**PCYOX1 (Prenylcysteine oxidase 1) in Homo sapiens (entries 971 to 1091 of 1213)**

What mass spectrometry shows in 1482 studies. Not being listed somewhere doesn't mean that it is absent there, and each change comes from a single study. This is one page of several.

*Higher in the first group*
  6 Gy irradiation (48 h) vs untreated, in PBRM1 knockout cells [human 1BR3-hTERT immortalized fibroblasts]: 1.7× (n=2)
  doxycycline-induced EWSR1-FLI1 knockdown vs untreated [human A673 Ewing sarcoma cells with doxycycline-inducible EWSR1-FLI1 shRNA]: 1.6× (n=3)
  osteogenic induction for 14 days vs growth medium (day 0), mock control cells [human ASC/TERT1 adipose-derived mesenchymal stem cells carrying an empty vector]: 3.3× (n=3)
  osteogenic induction for 14 days vs growth medium (day 0), control shRNA cells [human ASC/TERT1 adipose-derived mesenchymal stem cells carrying a control shRNA vector]: 2.1× (n=3)
  4 months after COVID-19 vs acute phase [serum from human adults depleted of abundant proteins]: 2× (n=16)
  12 months of age vs 3 months of age [serum from infants in a mother-infant cohort]: 1.7× (n=22)
  adipogenic differentiation (14 days) vs undifferentiated [human bone marrow-derived mesenchymal stromal cells expanded in culture]: 1.9× (n=5)
  tazemetostat vs DMSO, wild-type HIV-1 infection [human CD4+ T cells infected in vitro with wild-type HIV-1]: 1.9× (n=6)
  day 25 vs day 0 of differentiation [human cerebral organoids derived from stem cells]: 1.3× (n=4)
  subarachnoid hemorrhage vs control [cerebrospinal fluid from human patients]: 2.2× (n=4)
  differentiated cells vs stem cells [differentiated epithelial cells of human colon organoids grown in vitro vs stem cells of human colon organoids grown in vitro]: 1.5× (n=3)
  neurons vs neural progenitor cells [cortical neurons differentiated from human induced pluripotent stem cells vs neural progenitor cells differentiated from human induced pluripotent stem cells]: 4.3× (n=6)
  cortical organoids (IDMA medium) vs undifferentiated iPSCs [10-week cortical organoids differentiated from human induced pluripotent stem cells vs human induced pluripotent stem cells (UCLiOO017-A-1 line)]: 3.6× (n=3)
  cortical organoids (BrainPhys medium) vs undifferentiated iPSCs [10-week cortical organoids differentiated from human induced pluripotent stem cells vs human induced pluripotent stem cells (UCLiOO017-A-1 line)]: 3.9× (n=3)
  STM METTL3 inhibitor vs DMSO [cultured human cells]: 1.4× (n=4)
  conversion into adipocyte-like cells vs non-converted fibroblasts [normal human dermal fibroblasts cultured in vitro]: 1.6× (n=6)
  14 days of differentiation (PBS) vs undifferentiated [human neural stem cells differentiated in culture for 14 days vs human neural stem cells in culture]: 1.6× (n=3)
  30 days of differentiation vs undifferentiated stem cells [human neocortex-derived neuroepithelial stem cell cultures]: 2.1× (n=3)
  60 days of differentiation vs undifferentiated stem cells [human neocortex-derived neuroepithelial stem cell cultures]: 3.5× (n=3)
  90 days of differentiation vs undifferentiated stem cells [human neocortex-derived neuroepithelial stem cell cultures]: 3.6× (n=3)
  120 days of differentiation vs undifferentiated stem cells [human neocortex-derived neuroepithelial stem cell cultures]: 4× (n=2)
  rosiglitazone vs solvent control [adipocytes differentiated in culture from stromal vascular fraction cells of human subcutaneous adipose tissue]: 2.4× (n=7)
  embryoid body differentiation vs undifferentiated stem cells [embryoid bodies differentiated from human H9 embryonic stem cells vs human H9 embryonic stem cells]: 1.4× (n=3)
  doxycycline-induced EWSR1-FLI1 knockdown vs untreated [human EW-1 Ewing sarcoma cells with doxycycline-inducible EWSR1-FLI1 shRNA]: 1.6× (n=3)
  doxycycline-induced EWSR1-FLI1 knockdown vs untreated [human EW-7 Ewing sarcoma cells with doxycycline-inducible EWSR1-FLI1 shRNA]: 1.7× (n=3)
  5 µM DDI199 (48 h) vs untreated [patient-derived GNS166 glioma stem cells]: 3.8× (n=3)
  5 µM FRB44 vs untreated [patient-derived GNS166 glioma stem cells cultured as adherent neural stem cell cultures]: 1.8× (n=4)
  5 µM FRB56 vs untreated [patient-derived GNS166 glioma stem cells cultured as adherent neural stem cell cultures]: 1.7× (n=4)
  YRDC knockdown vs control knockdown, both in high threonine medium [human GSC456 glioblastoma stem cells]: 1.3× (n=4)
  CSC-enriched spheroids in serum-free 3D culture vs adherent parental cells in serum-containing medium [human HCT116 colorectal cancer cells]: 1.7× (n=3)
  MRPS27 knockout vs wild type [human HEK293 cells]: 2× (n=4)
  chronic heat stress 39 °C for 1 day vs 37 °C, wild type [human HEK293T cells]: 1.6× (n=3)
  chronic heat stress 39 °C for 4 days vs 37 °C, wild type [human HEK293T cells]: 1.6× (n=3)
  MG132 vs DMSO in cysteine-free medium [human HEK293T cells]: 1.6× (n=4)
  MLN4924 vs DMSO in cysteine-free medium [human HEK293T cells]: 2× (n=4)
  day 12 of hepatogenic differentiation vs day 0 undifferentiated [human induced pluripotent stem cells undergoing hepatogenic differentiation]: 4.4× (n=4)
  day 12 of HC3X differentiation vs day 0 undifferentiated [human induced pluripotent stem cells undergoing hepatogenic differentiation]: 7× (n=4)
  day 20 of HC3X differentiation vs day 0 undifferentiated [human induced pluripotent stem cells undergoing hepatogenic differentiation]: 8.3× (n=4)
  vaccinia virus infection (18 h) vs mock [human HFFF-TERT fibroblasts, cell-surface glycoprotein enrichment]: 1.8× (n=2)
  venetoclax-azacitidine resistant subline vs parental [human HL-60 acute myeloid leukemia cells]: 2.7× (n=4)
  Torin2 (24 h) vs DMSO [human HMC3 microglial cells]: 1.6× (n=3)
  PHD2 and GSTP1 double knockout vs control [human HT29 colorectal cancer cells]: 1.8× (n=3)
  ionizing radiation-induced senescence vs proliferating cells [human hTERT RPE-1 retinal pigment epithelial cells]: 2× (n=4)
  replicative senescent vs proliferative [NP-40-insoluble fraction of human IMR90 lung fibroblasts]: 1.6× (n=4)
  replicative senescent vs proliferative, both ATP-supplemented [NP-40-insoluble fraction of human IMR90 lung fibroblasts]: 2× (n=4)
  replicative senescent vs proliferative [NP-40-soluble fraction of human IMR90 lung fibroblasts]: 1.5× (n=4)
  replicative senescent vs proliferative, both ATP-supplemented [NP-40-soluble fraction of human IMR90 lung fibroblasts]: 1.6× (n=4)
  replicative senescent vs proliferative [total lysate of human IMR90 lung fibroblasts]: 1.7× (n=4)
  serum starvation (0.01% FBS, 1 day) vs complete medium [proliferative early-passage human IMR90 lung fibroblasts]: 1.8× (n=3)
  induced hepatocytes vs iPSCs, both control [induced hepatocytes differentiated from human iPSCs in culture vs human induced pluripotent stem cells]: 3.3× (n=5)
  Ngn2-induced neurons (18 days) vs hiPSCs [human hiPSC-derived Ngn2-induced neurons vs human hiPSCs]: 2.4× (n=2)
  day 4 vs day 0 of neuronal differentiation [H9 human embryonic stem cells differentiating into induced neurons by NGN2 induction]: 1.6× (n=2)
  day 6 vs day 0 of neuronal differentiation [H9 human embryonic stem cells differentiating into induced neurons by NGN2 induction]: 2.1× (n=2)
  day 8 vs day 0 of neuronal differentiation [H9 human embryonic stem cells differentiating into induced neurons by NGN2 induction]: 1.9× (n=2)
  day 10 vs day 0 of neuronal differentiation [H9 human embryonic stem cells differentiating into induced neurons by NGN2 induction]: 1.9× (n=2); this study has 2 more such comparisons
  9 days of differentiation vs undifferentiated iPSCs [human iPSC-derived NGN2-induced glial-free excitatory neurons (igNeurons) differentiated from iPSCs]: 3× (n=3)
  day 40 neurons vs undifferentiated iPSCs [human iPSC-derived NGN2-induced glial-free excitatory neurons (igNeurons) differentiated from iPSCs]: 3.6× (n=3)
  ATG12 knockout vs wild type [human H9 embryonic stem cell-derived induced neurons at day 20 of differentiation]: 1.4× (n=4)
  day 7 of neuronal induction vs undifferentiated iPSCs [human iPSC-derived cells carrying doxycycline-inducible NGN2, cultured feeder-free]: 2.1× (n=3)
  day 14 of neuronal induction vs undifferentiated iPSCs [human iPSC-derived cells carrying doxycycline-inducible NGN2, cultured feeder-free]: 2.5× (n=3)
  day 60 vs day 5 of maturation, cTnC D65A mutant [human iPSC-derived cardiomyocytes]: 3× (n=3)
  day 17 of differentiation vs day 0 [human induced pluripotent stem cells differentiated into keratinocytes in culture]: 3.1× (n=5)
  day 7 of neuronal differentiation vs undifferentiated iPSCs [human KOLF2.1J iPSCs differentiated into neurons in culture]: 4× (n=5)
  day 10 of neuronal differentiation vs undifferentiated iPSCs [human KOLF2.1J iPSCs differentiated into neurons in culture]: 3.4× (n=5)
  day 14 of neuronal differentiation vs undifferentiated iPSCs [human KOLF2.1J iPSCs differentiated into neurons in culture]: 3.8× (n=5)
  day 21 of neuronal differentiation vs undifferentiated iPSCs [human KOLF2.1J iPSCs differentiated into neurons in culture]: 4.1× (n=5)
  day 28 of neuronal differentiation vs undifferentiated iPSCs [human KOLF2.1J iPSCs differentiated into neurons in culture]: 3.9× (n=5)
  day 5 vs day 0 of doxycycline-induced NGN3 differentiation [human NGN3-inducible iPSC-derived neurons (NGN3m line) differentiated in culture]: 1.8× (n=3)
  day 4 of differentiation vs day 0 iPSCs [human Ff-I01 iPSCs differentiated into hepatocyte-like cells in 2D culture]: 1.8× (n=2)
  day 7 of differentiation vs day 0 iPSCs [human Ff-I01 iPSCs differentiated into hepatocyte-like cells in 2D culture]: 2.2× (n=3)
  day 9 of differentiation vs day 0 iPSCs [human Ff-I01 iPSCs differentiated into hepatocyte-like cells in 2D culture]: 2.7× (n=3)
  day 11 of differentiation vs day 0 iPSCs [human Ff-I01 iPSCs differentiated into hepatocyte-like cells in 2D culture]: 3.6× (n=3); this study has 3 more such comparisons
  LIN28A overexpression vs empty vector [human K562 cells stably transduced with a lentiviral vector]: 1.4× (n=3)
  differentiation day 1 (24 h) vs proliferating myoblasts (day -1) [immortalized human KM155C25 skeletal muscle satellite cells]: 1.3× (n=3)
  compound T (48 h) vs DMSO [human LNCaP cells]: 1.7× (n=3)
  day 15 of differentiation vs day 0, wild type [human LUHMES cells differentiated towards neurons in culture]: 5.2× (n=3)
  fibrotic uninvolved airways vs non-fibrotic control airways [airway cells laser-microdissected from human lung tissue sections]: 3.6× (n=6)
  fibrotic honeycomb airways vs non-fibrotic control airways [airway cells laser-microdissected from human lung tissue sections]: 4.1× (n=6)
  M2 macrophages vs monocytes [monocyte-derived myeloid cells from healthy human blood donors vs monocytes from healthy human blood donors]: 1.7× (n=3)
  TGF-β1 (10 days) vs untreated [human MCF10A cells]: 1.6× (n=2)
  STARD7 shRNA knockdown vs control shRNA [human MCF7 breast cancer cells]: 1.5× (n=3)
  palbociclib (7 days) vs DMSO, in serum-containing medium [human MDA-MB-231 breast cancer cells]: 2.3× (n=2)
  palbociclib (7 days) vs DMSO, serum-free medium for the last 24 h [human MDA-MB-231 breast cancer cells]: 2.1× (n=3)
  WEHI-092 (6 h) vs DMSO [human MDA-MB-231 breast cancer cells]: 1.6× (n=5)
  radioresistant vs parental (radiosensitive) [human MDA-MB-231 triple-negative breast cancer cells]: 1.9× (n=3)
  day 2 vs day 0 of adipogenic induction, no inhibitor [human mesenchymal stem cells during induced adipogenic differentiation]: 1.7× (n=3)
  doxycycline-induced EWSR1-FLI1 knockdown vs untreated [human MHH-ES-1 Ewing sarcoma cells with doxycycline-inducible EWSR1-FLI1 shRNA]: 1.7× (n=3)
  differentiation medium vs proliferation medium [immortalized human skeletal muscle cells (7304.1 line) in differentiation medium vs immortalized human skeletal muscle cells (7304.1 line) in proliferation medium]: 1.5× (n=3)
  day 21 neural stem cells vs day 0 iPSCs [3D neural stem cell spheroids derived from human SBAD2 iPSCs by neural induction vs human SBAD2 induced pluripotent stem cells]: 2.6× (n=5)
  doxycycline-induced CDS2 knockout vs DMSO vehicle [human OMM2.5 uveal melanoma cells expressing Cas9 with a doxycycline-inducible CDS2 sgRNA]: 1.4× (n=3)
  RMC-7977 (168 h) vs DMSO [human PANC-1 pancreatic cancer cells]: 1.7× (n=3)
  sotorasib (5 days) vs DMSO [human pancreatic ductal adenocarcinoma cells]: 1.5× (n=3)
  5 uM brequinar (7 days) vs DMSO [human PaTu-8902 pancreatic cancer cells]: 1.5× (n=3)
  5 uM brequinar (24 h) vs DMSO [human PaTu-8988T pancreatic cancer cells]: 1.5× (n=3)
  doxycycline-induced EWSR1-FLI1 knockdown vs untreated [human RD-ES Ewing sarcoma cells with doxycycline-inducible EWSR1-FLI1 shRNA]: 1.5× (n=3)
  day 8 vs day 0 of neuronal induction, 2D culture [human ReNcell neural stem cells differentiated into neurons]: 1.7× (n=2)
  day 18 vs day 0 of neuronal induction, 2D culture [human ReNcell neural stem cells differentiated into neurons]: 1.6× (n=2)
  day 8 vs day 0 of neuronal induction, 3D culture [human ReNcell neural stem cells differentiated into neurons]: 1.5× (n=2)
  day 18 vs day 0 of neuronal induction, 3D culture [human ReNcell neural stem cells differentiated into neurons]: 1.8× (n=2)
  palbociclib 6 days vs 2 days [human RPE1 cells arrested in G1 with palbociclib]: 1.4× (n=3)
  CTCF degradation by IAA (48 h) vs untreated [human SEM B-cell acute lymphoblastic leukemia cells carrying an auxin-inducible degron on CTCF]: 1.5× (n=3)
  retinoic acid (7 days) vs vehicle [human SH-SY5Y neuroblastoma cells]: 1.5× (n=3)
  retinoic acid in 10% FBS for 6 days vs undifferentiated [human SH-SY5Y neuroblastoma cells]: 2× (n=3)
  retinoic acid then retinoic acid plus TPA in 10% FBS for 6 days vs undifferentiated [human SH-SY5Y neuroblastoma cells]: 2× (n=3)
  retinoic acid in 3% FBS for 6 days vs undifferentiated [human SH-SY5Y neuroblastoma cells]: 1.7× (n=3)
  retinoic acid then retinoic acid plus TPA in 3% FBS for 6 days vs undifferentiated [human SH-SY5Y neuroblastoma cells]: 2× (n=3)
  3D culture vs 2D culture [human SK-HEP-1 hepatocellular carcinoma cells]: 1.5× (n=4)
  2 days after wounding vs 1 day after wounding [full-thickness skin biopsies from leg wounds of healthy older adults]: 1.4× (n=14)
  abrocitinib 4 weeks vs before treatment, lesional skin [skin tape strips from adults with moderate-to-severe atopic dermatitis, abrocitinib arm]: 2.3× (n=11)
  8 days vs 0 min of differentiation [human pluripotent stem cells differentiating into cerebral organoids]: 1.4× (n=4)
  MZ1-resistant vs parental [human SUM159 breast cancer cells]: 1.7× (n=4)
  oxaliplatin vs untreated, both with scramble siRNA [human SW620 colorectal cancer cells]: 4.8× (n=3)
  oxaliplatin vs untreated, both with OGT knockdown [human SW620 colorectal cancer cells]: 3.5× (n=3)
  20 nm ammonium gold nanoparticles (15 µg/mL, 24 h) vs untreated [undifferentiated human THP-1 monocytic cells]: 1.7× (n=3)
  Semliki Forest virus infection vs mock [human THP-1 cells]: 1.9× (n=4)
  MVA infection (12 h) vs mock-infected (12 h) [PMA-differentiated human THP-1 macrophages]: 1.8× (n=2)
  MVA infection with cytosine arabinoside (12 h) vs mock-infected (12 h) [PMA-differentiated human THP-1 macrophages]: 1.7× (n=2)
  heat-inactivated MVA (12 h) vs mock-infected (12 h) [PMA-differentiated human THP-1 macrophages]: 1.4× (n=2)
  PMA-differentiated M0 macrophages vs undifferentiated THP-1 monocytes [PMA-differentiated human THP-1 macrophages vs human THP-1 cells]: 2.1× (n=3)
  2% DMSO vs N2B27 medium without DMSO [human naive pluripotent stem cells differentiated in 2D culture toward trophectoderm]: 1.6×
  temozolomide for 6 days vs untreated [human U251 glioblastoma cells under continuous temozolomide treatment]: 1.5× (n=5)